**Schizosaccharomyces pombe Porphobilinogen deaminase (hem3)**

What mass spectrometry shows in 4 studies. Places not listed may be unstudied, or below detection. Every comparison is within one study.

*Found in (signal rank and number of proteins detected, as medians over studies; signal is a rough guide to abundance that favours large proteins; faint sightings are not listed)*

- cultured cells [#1400 of 3000 (2 studies, 820 to 2100)]

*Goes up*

- culture medium of Schizosaccharomyces pombe cells grown in defined synthetic medium for 12 h | phosphate starvation for 12 h vs phosphate-replete medium | 2.4x (n=3)

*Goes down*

- fission yeast p41-nmt1:slp1 cells grown in EMM | thiamine (4 h, slp1 repression) vs 0 h | 1.6x (n=4)
- fission yeast p41-nmt1:slp1 cells grown in EMM | thiamine (5 h, slp1 repression) vs 0 h | 1.5x (n=4)
- fission yeast p41-nmt1:slp1 cells grown in EMM | thiamine (6 h, slp1 repression) vs 0 h | 2.1x (n=4)
- Schizosaccharomyces pombe whole-cell lysates | phosphate-free medium for 4 h vs before starvation | 1.8x
- Schizosaccharomyces pombe whole-cell lysates | phosphate-free medium for 8 h vs before starvation | 5x
- Schizosaccharomyces pombe whole-cell lysates | phosphate-free medium for 12 h vs before starvation | 6.3x
- Schizosaccharomyces pombe whole-cell lysates | phosphate-free medium for 24 h vs before starvation | 7.5x